# yfkK (UPF0435 protein YfkK), Bacillus subtilis

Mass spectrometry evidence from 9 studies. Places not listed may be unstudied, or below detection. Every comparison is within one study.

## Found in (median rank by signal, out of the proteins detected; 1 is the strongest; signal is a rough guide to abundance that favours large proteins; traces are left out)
  cultured cells; #590 of 1600 (7 studies, 260 to 770)
  spores and germinating cells; #670 of 1500 (1 study)
  spores; #900 of 1300 (1 study)

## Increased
  Bacillus subtilis PY79 wild-type cells | 3% ethanol (60 min) vs untreated | 1.7x (n=3)
  Bacillus subtilis PY79 cells with clean deletion of rsbRA-rsbS and all other stressosome components | 3% ethanol (60 min) vs untreated, in stressosome deletion strain | 2.9x (n=3)
  Bacillus subtilis PY79 cells with stop codons in rsbRA and rsbS and deletion of other stressosome components | 3% ethanol (60 min) vs untreated, in rsbRA/rsbS stop-codon strain | 3.3x (n=3)

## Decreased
  Bacillus subtilis strain 168 (KM0) cells grown in mineral salt medium | 75 g/L surfactin (10 min) vs untreated | 3x (n=3)